## Tomatidine

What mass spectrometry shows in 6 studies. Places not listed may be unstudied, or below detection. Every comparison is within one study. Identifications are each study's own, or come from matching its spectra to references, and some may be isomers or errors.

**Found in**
stool (Homo sapiens); 2 studies
tomato paste (Solanum lycopersicum); 1 study
petiole (Solanum lycopersicum); 1 study
stem (Solanum lycopersicum); 1 study
fruit (Solanum lycopersicum); 1 study
stool (microbial community with Homo sapiens); 1 study